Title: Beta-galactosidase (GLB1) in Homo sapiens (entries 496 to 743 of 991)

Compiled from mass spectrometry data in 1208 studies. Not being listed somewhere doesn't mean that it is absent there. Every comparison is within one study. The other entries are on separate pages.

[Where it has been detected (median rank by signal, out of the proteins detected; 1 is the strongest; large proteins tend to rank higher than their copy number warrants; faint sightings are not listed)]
- SW1990 cells | rank 2500 of 7000 (1 study)
- neutrophils | rank 1600 of 3100 (4 studies, 1300 to 2000)
- Huh7 cells (Homo sapiens with Severe acute respiratory syndrome coronavirus 2) | rank 2300 of 5900 (2 studies, 1900 to 2700)
- 1BR3-hTERT cells | rank 2500 of 7400 (1 study)
- ileum | rank 1800 of 3500 (1 study)
- PNT1A cells | rank 2200 of 5300 (1 study)
- HT-1080 cells | rank 2100 of 5000 (5 studies, 1600 to 2700)
- SK-MEL-2 cells | rank 2400 of 6600 (1 study)
- SNU-C5 cells (Homo sapiens with Escherichia coli) | rank 2800 of 9100 (1 study)
- DAOY cells | rank 2300 of 5900 (2 studies, 2200 to 2400)
- NCI-H1568 cells | rank 2500 of 7200 (1 study)
- SW620 cells | rank 2500 of 6700 (4 studies, 2200 to 3200)
- dentate gyrus | rank 2100 of 4900 (1 study)
- skull bone marrow | rank 2000 of 4300 (1 study)
- KYSE-270 cells | rank 2800 of 8300 (1 study)
- epithelium overlying fibroblastic foci | rank 1500 of 2500 (1 study)
- MUTZ-3 cells | rank 2000 of 4200 (1 study)
- craniopharyngioma | rank 1800 of 3600 (1 study)
- BT40 cells | rank 2100 of 4600 (1 study)
- A549-ACE2 cells | rank 2300 of 5700 (2 studies, 2000 to 2700)
- HMEC-1 cells | rank 1800 of 3300 (1 study)
- tear fluid | rank 1700 of 3000 (5 studies, 660 to 1900)
- HSC-6 cells | rank 1800 of 3200 (1 study)
- SNU-C5 cells | rank 2800 of 8000 (1 study)
- lymph node | rank 1400 of 2000 (1 study)
- KURAMOCHI cells | rank 2200 of 5100 (1 study)
- occipital artery | rank 2000 of 4200 (1 study)
- T cells | rank 2000 of 4200 (2 studies, 1600 to 2500)
- A549 cells (Homo sapiens with Simian adenovirus Y25 with Severe acute respiratory syndrome coronavirus 2) | rank 2500 of 6400 (1 study)
- T-ALL cells | rank 2700 of 7500 (1 study)
- MDA-MB-435 cells | rank 1400 of 2000 (1 study)
- 293T cells | rank 2300 of 5400 (2 studies, 2200 to 2400)
- HEK293 cells | rank 2600 of 6800 (36 studies, middle half 2200 to 3000)
- medulla oblongata | rank 1700 of 2900 (1 study)
- Capan-2 cells | rank 1600 of 2400 (3 studies, 870 to 1600)
- naive T cells | rank 2300 of 5400 (1 study)
- SK-BR-3 cells | rank 2400 of 5700 (2 studies, 1800 to 3000)
- AGS cells | rank 2300 of 5300 (3 studies, 2200 to 2400)
- Caki-1 cells | rank 1700 of 2800 (2 studies, 1000 to 2300)
- Flp-In T-REx 293 cells | rank 2900 of 8300 (1 study)
- bone marrow plasma cells | rank 2000 of 3900 (1 study)
- A549-ACE2 cells (Homo sapiens with Severe acute respiratory syndrome coronavirus 2) | rank 2400 of 5700 (2 studies, 2100 to 2800)
- CD4+ T cells | rank 2800 of 7700 (2 studies, 2100 to 3500)
- kidney tubules | rank 2200 of 5000 (1 study)
- SCaBER cells | rank 2300 of 5400 (1 study)
- Panc 10.05 cells | rank 2400 of 5500 (1 study)
- colorectal adenoma | rank 2300 of 5200 (2 studies, 1900 to 2800)
- KM12L4a cells | rank 2400 of 5600 (1 study)
- exocrine pancreas parenchyma | rank 1600 of 2500 (1 study)
- HAP1 cells | rank 2700 of 7100 (11 studies, middle half 2500 to 3200)
- SK-OV-3 cells | rank 2200 of 4800 (3 studies, 1700 to 2900)
- Hs 766T cells | rank 1700 of 2700 (1 study)
- diffuse intrinsic pontine glioma cells | rank 1700 of 2600 (1 study)
- osteoblasts | rank 2700 of 7100 (1 study)
- alveolar type 2 epithelial cells | rank 1700 of 2600 (1 study)
- H1944 cells | rank 1700 of 2700 (1 study)
- thoracic aorta | rank 2700 of 6800 (1 study)
- H4 cells | rank 2300 of 5100 (1 study)
- MO3.13 cells | rank 1800 of 3100 (1 study)
- CD4+ CAR-T cells | rank 2300 of 5100 (1 study)
- GP2d cells | rank 2600 of 6200 (1 study)
- melanoma tumor | rank 1700 of 2700 (1 study)
- cancer cell lines | rank 2700 of 6900 (2 studies, 1800 to 3700)
- HMy2.C1R cells | rank 2900 of 7700 (1 study)
- NCI-H929 cells | rank 3000 of 8500 (1 study)
- glioblastoma tumor | rank 1800 of 3100 (1 study)
- U251 cells | rank 2400 of 5400 (3 studies, 970 to 3100)
- DU145 cells | rank 2600 of 6000 (1 study)
- pancreatic neuroendocrine neoplasm | rank 2800 of 7000 (1 study)
- RT-112 cells | rank 1700 of 2600 (2 studies, 1600 to 1700)
- DLD-1 cells | rank 2300 of 4600 (7 studies, 1800 to 2900)
- H1299 cells | rank 2800 of 7300 (3 studies, 570 to 3200)
- CD8+ CAR-T cells | rank 2700 of 6400 (1 study)
- OE33 cells | rank 2500 of 5500 (1 study)
- LM2 cells | rank 2900 of 7400 (1 study)
- SCC13 cells | rank 2200 of 4400 (1 study)
- OV81.2 cells | rank 2900 of 7200 (1 study)
- induced regulatory T cells | rank 2000 of 3500 (1 study)
- MDA-MB-468 cells | rank 2500 of 5600 (5 studies, 1300 to 2700)
- NUGC-4 cells | rank 1600 of 2300 (1 study)
- tumor pericytes | rank 2500 of 5600 (1 study)
- SCC-25 cells | rank 1900 of 3300 (1 study)
- perirhinal cortex | rank 2400 of 4900 (1 study)
- MDA-MB-231-LM2 cells | rank 2500 of 5600 (1 study)
- meibomian gland carcinoma cells | rank 2100 of 3800 (1 study)
- AMO-1 cells | rank 2500 of 5300 (1 study)
- KCNR cells | rank 3200 of 8700 (1 study)
- brain | rank 2600 of 5700 (2 studies, 2300 to 2900)
- skin | rank 1900 of 3000 (7 studies, 190 to 2900)
- NT2-D1 cells | rank 2400 of 4800 (1 study)
- pluripotent stem cell-derived neurons | rank 2200 of 4100 (1 study)
- VL-17A cells | rank 2700 of 6100 (1 study)
- pluripotent stem cells | rank 2600 of 5600 (1 study)
- WPMY-1 cells | rank 1900 of 3100 (1 study)
- Jurkat cells | rank 3000 of 7100 (10 studies, middle half 2500 to 3400)
- activated CD4+ T cells | rank 2100 of 3400 (1 study)
- LNCaP AI cells | rank 2900 of 6700 (1 study)
- giant cell tumor of bone cells | rank 3000 of 7000 (1 study)
- EGI-1 cells | rank 2700 of 5800 (1 study)
- HaCaT cells | rank 3300 of 8400 (3 studies, 3200 to 3300)
- NLF cells | rank 2100 of 3600 (1 study)
- THP-1 cells (Homo sapiens with Semliki Forest virus) | rank 2500 of 4900 (1 study)
- right atrial appendage | rank 2300 of 3900 (1 study)
- BT-549 cells | rank 2800 of 5900 (2 studies, 940 to 4600)
- Expi293F cells | rank 2100 of 3400 (1 study)
- aortic valve | rank 2200 of 3800 (1 study)
- RERF-LC-KJ cells | rank 2100 of 3300 (1 study)
- BT-474 cells | rank 2800 of 5800 (4 studies, 840 to 3400)
- EBC-1 cells | rank 2600 of 5000 (2 studies, 1900 to 3200)
- temporal artery | rank 2400 of 4200 (1 study)
- cultured breast cell line | rank 3100 of 6900 (1 study)
- Ewing sarcoma xenograft tumors (Homo sapiens with Mus musculus) | rank 2800 of 5600 (1 study)
- KG-1a cells | rank 2900 of 6000 (1 study)
- hippocampal graft (Homo sapiens with Mus musculus) | rank 3200 of 7600 (1 study)
- ACHN cells | rank 2200 of 3400 (1 study)
- H226 cells | rank 2100 of 3100 (1 study)
- embryoid bodies | rank 3200 of 7200 (1 study)
- A549 cells (Homo sapiens with Severe acute respiratory syndrome coronavirus 2) | rank 2200 of 3600 (3 studies, 1700 to 2600)
- LUHMES cells | rank 2600 of 4700 (2 studies, 1900 to 3200)
- NCI-H1975 cells | rank 2800 of 5500 (2 studies, 1900 to 3700)
- NCI-H2030 cells | rank 2800 of 5600 (2 studies, 2600 to 3000)
- A375R cells | rank 2800 of 5600 (1 study)
- HUVEC-CS cells | rank 2900 of 5900 (1 study)
- HCT116 cells | rank 2900 of 6000 (23 studies, middle half 2600 to 3300)
- HaCaT cells (Homo sapiens with Human alphaherpesvirus 1) | rank 3100 of 6600 (1 study)
- ABC-1 cells | rank 2200 of 3300 (1 study)
- fibroblasts (Homo sapiens with Murine respirovirus) | rank 3300 of 7300 (1 study)
- OMM2.5 cells | rank 2200 of 3400 (1 study)
- entorhinal cortex | rank 2600 of 4800 (1 study)
- mature monocyte-derived dendritic cells (Homo sapiens with human herpesvirus 1) | rank 2300 of 3800 (1 study)
- femoral artery | rank 2300 of 3600 (1 study)
- OCI-Ly1 cells | rank 3400 of 7900 (1 study)
- pleura | rank 2900 of 5500 (1 study)
- SU.86.86 cells | rank 3400 of 7900 (1 study)
- ECRF24 cells | rank 2200 of 3300 (1 study)
- hippocampus | rank 2800 of 5300 (1 study)
- MelJuSo cells | rank 2800 of 5000 (2 studies, 2100 to 3400)
- SD-1 cells | rank 2900 of 5700 (1 study)
- CA1 region of hippocampus | rank 2800 of 5300 (1 study)
- RKO cells | rank 3300 of 7000 (5 studies, 1800 to 4400)
- NALM-6 cells | rank 3500 of 8100 (1 study)
- KG-1 cells | rank 3000 of 6000 (1 study)
- transplanted colon organoids | rank 3200 of 6700 (1 study)
- esophagus | rank 3000 of 5800 (3 studies, 1200 to 3900)
- Mast97 cells | rank 3700 of 8700 (1 study)
- HCT-15 cells | rank 3000 of 5900 (2 studies, 2700 to 3300)
- HEL cells | rank 2900 of 5500 (1 study)
- MAST109 cells | rank 3700 of 8700 (1 study)
- Ramos cells | rank 3200 of 6600 (3 studies, 2000 to 3600)
- SW480 and SW620 cells | rank 2400 of 3700 (1 study)
- nasal mucosa | rank 2500 of 4000 (1 study)
- monocyte-derived mature dendritic cells (Homo sapiens with Human alphaherpesvirus 1) | rank 2500 of 3900 (1 study)
- iPSC-derived cardioids | rank 2700 of 4600 (1 study)
- KMS-34 cells | rank 2800 of 4700 (1 study)
- HEK293T cells (Homo sapiens with Severe acute respiratory syndrome coronavirus 2) | rank 2900 of 5200 (1 study)
- QBI-293 cells | rank 3400 of 7000 (1 study)
- 1321N1 cells | rank 4200 of 11000 (1 study)
- paraganglioma | rank 2400 of 3500 (1 study)
- myocardium | rank 3200 of 6000 (1 study)
- 451Lu cells | rank 2600 of 4000 (1 study)
- RC-K8 cells | rank 3600 of 7800 (1 study)
- OECM-1 cells | rank 3400 of 6700 (1 study)
- KBM-7 cells | rank 3600 of 7500 (1 study)
- osteosarcoma cells | rank 3500 of 7100 (1 study)
- SK-N-BE(2)-C cells | rank 2900 of 4700 (1 study)
- mature monocyte-derived dendritic cells | rank 2600 of 3800 (1 study)
- intracellular in epithelial cells (Pseudomonas aeruginosa with Homo sapiens) | rank 2800 of 4200 (1 study)
- UT-7 cells | rank 3300 of 5900 (1 study)
- ES-2 cells | rank 3000 of 4800 (1 study)
- occipital cortex | rank 2600 of 3800 (1 study)
- tumor | rank 3400 of 6200 (1 study)
- urothelial cells (Homo sapiens with BK polyomavirus) | rank 3800 of 7500 (1 study)
- urothelial cells | rank 3800 of 7500 (1 study)
- substantia nigra | rank 3100 of 5000 (2 studies, 2700 to 3500)
- GSC456 glioblastoma stem cells | rank 3700 of 7000 (1 study)
- Huh7 xenograft tumor (Homo sapiens with Mus musculus) | rank 2900 of 4400 (1 study)
- SKOV3-IP1 cells | rank 3500 of 6300 (1 study)
- bladder cancer cell lines | rank 3100 of 4900 (1 study)
- HK-2 cells (Homo sapiens with Severe acute respiratory syndrome coronavirus 2) | rank 3000 of 4300 (1 study)
- cerebral cortex | rank 3500 of 6200 (2 studies, 3200 to 3900)
- HLE-B3 cells | rank 3100 of 4600 (1 study)
- A431 cells | rank 4000 of 7900 (3 studies, 2400 to 5100)
- SEM cells | rank 4100 of 8100 (1 study)
- oral squamous cell carcinoma | rank 3100 of 4600 (1 study)
- white matter | rank 3800 of 6900 (1 study)
- Panc-1 cells | rank 3800 of 6600 (5 studies, 2300 to 4600)
- high-grade glioma | rank 3100 of 4600 (1 study)
- JeKo-1 cells | rank 3500 of 5500 (1 study)
- A549-ACE2 cells (Homo sapiens with Severe acute respiratory syndrome-related coronavirus) | rank 3300 of 4800 (1 study)
- heart left ventricle | rank 3600 of 5500 (3 studies, 2000 to 4800)
- SK-MEL-147 cells | rank 4300 of 8000 (1 study)
- right atrium | rank 3600 of 5300 (1 study)
- RS4;11 cells | rank 3800 of 5800 (1 study)
- COR-L24 cells | rank 4600 of 8500 (1 study)
- midbrain organoids | rank 4000 of 6300 (1 study)
- BLM cells | rank 4900 of 7700 (1 study)
- Ewing sarcoma cells | rank 5000 of 7300 (1 study)
- prefrontal cortex | rank 5500 of 8500 (1 study)

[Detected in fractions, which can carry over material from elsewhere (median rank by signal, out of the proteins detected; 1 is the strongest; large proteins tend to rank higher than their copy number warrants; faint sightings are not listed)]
- HEK293T cells, lysosomes | rank 30 of 2700 (1 study)
- A549 cells, late endosomes (Homo sapiens with Influenza A virus) | rank 56 of 7200 (1 study)
- K562 cells, lysosomes | rank 49 of 3700 (1 study)
- IMR-90 cells, lysosomes | rank 44 of 1300 (1 study)
- urine, extracellular vesicles | rank 100 of 1300 (6 studies, 45 to 270)
- engineered vascular tissue, soluble extract | rank 320 of 8100 (1 study)
- foreskin fibroblasts, nucleus | rank 250 of 4500 (1 study)
- engineered vascular tissue, ECM-enriched extract (guanidine) | rank 380 of 7800 (1 study)
- PANC-1 cells, culture medium | rank 160 of 1200 (1 study)
- A549 cells, early endosomes (Homo sapiens with Influenza A virus) | rank 390 of 7400 (1 study)
- liver, mitochondria | rank 110 of 480 (1 study)
- K562 cells, lysosomal insoluble fraction | rank 300 of 3600 (1 study)
- HPDE H6c7 cells, culture medium | rank 140 of 510 (1 study)
- NBL-S cells, plasma membrane | rank 430 of 4800 (1 study)
- LS1034 cells, culture medium | rank 470 of 5700 (1 study)
- angular gyrus, sarkosyl-insoluble fraction | rank 410 of 4000 (1 study)
- metastatic melanoma tissue, extracellular vesicles | rank 510 of 6000 (1 study)
- nasal epithelial cells, mucus | rank 420 of 4000 (1 study)
- K562 cells, mitochondria insoluble fraction | rank 350 of 2700 (1 study)
- DiFi cells, extracellular nanoparticles | rank 250 of 1300 (1 study)
- DiFi cells, supermeres | rank 240 of 1100 (2 studies, 150 to 330)
- SH-SY5Y cells, mitochondria | rank 420 of 3000 (1 study)
- SH-SY5Y cells, plasma membrane | rank 530 of 4600 (1 study)
- bronchoalveolar lavage fluid, depleted of abundant proteins | rank 340 of 1700 (1 study)
- bronchial epithelial cells, mucus | rank 540 of 4000 (1 study)
- KM12L4a cells, culture medium | rank 450 of 2700 (1 study)
- Caco-2 cells, culture medium | rank 390 of 2000 (1 study)
- lung adenocarcinoma cell lines, membranes | rank 410 of 2200 (1 study)
- NGP cells, plasma membrane | rank 660 of 5500 (1 study)
- SH-SY5Y cells, cell surface | rank 450 of 2300 (1 study)
- NCI-H358 tumoroids, extracellular matrix extract | rank 480 of 2500 (1 study)
- MDA-MB-231 cells, culture medium | rank 510 of 2800 (2 studies, 210 to 800)
- amniotic fluid, extracellular vesicles | rank 630 of 4100 (2 studies, 420 to 840)
- IMR-5 cells, plasma membrane | rank 670 of 4500 (1 study)
- JEG-3 cells, extracellular vesicles (Homo sapiens with Zika virus) | rank 400 of 1600 (1 study)
- JEG-3 cells, extracellular vesicles | rank 410 of 1600 (1 study)
- HCT116 cells, membranes | rank 640 of 3800 (1 study)
- HepG2 cells, mitochondria | rank 430 of 1700 (1 study)
- HEK293F cells, microsomes | rank 660 of 3500 (1 study)
- SK-N-BE(2)-C cells, plasma membrane | rank 790 of 4900 (1 study)
- NB-EBC1 cells, plasma membrane | rank 800 of 5000 (1 study)
- fibroblasts, organelles | rank 930 of 6700 (1 study)
- K562 cells, mitochondria soluble fraction | rank 540 of 2200 (1 study)
- MCF-7 cells, extracellular vesicles | rank 520 of 2000 (1 study)
- U2OS cells, mitochondrial membranes | rank 720 of 3600 (1 study)
- fibroblasts, organelles (Homo sapiens with Murine respirovirus) | rank 990 of 6700 (1 study)
- retina, lysis buffer extract | rank 870 of 4400 (1 study)
- myeloma plasma cells, cell surface | rank 590 of 2000 (1 study)
- colorectal cancer organoids, culture medium | rank 810 of 3700 (1 study)
- HEK293T cells, mitochondria | rank 710 of 2800 (1 study)